## PMM2 Phosphomannomutase in Gallus gallus

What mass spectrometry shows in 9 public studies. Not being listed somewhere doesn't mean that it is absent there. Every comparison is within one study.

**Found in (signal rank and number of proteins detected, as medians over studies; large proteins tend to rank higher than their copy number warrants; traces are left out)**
- bursa of Fabricius (Gallus gallus with Reticuloendotheliosis virus)	#1000 of 5600 (1 study)
- brain	#1100 of 6300 (1 study)
- chondrogenic micromass culture	#1100 of 5900 (1 study)
- DT40 cells	#1300 of 5100 (2 studies, 1200 to 1400)
- liver	#1400 of 5300 (1 study)
- embryonic fibroblasts	#1000 of 2300 (1 study)
- midbrain	#1900 of 5800 (1 study)

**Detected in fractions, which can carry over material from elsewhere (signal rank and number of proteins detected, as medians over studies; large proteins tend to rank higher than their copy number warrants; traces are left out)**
- DT40 cells, chromatin	#1400 of 5700 (1 study)

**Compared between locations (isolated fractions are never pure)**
- Gallus gallus embryo cells | migrasomes (collagen) vs cell body | 1.9-fold lower (n=3)
- Gallus gallus embryo cells | migrasomes (trypsin) vs cell body | 2-fold lower (n=2)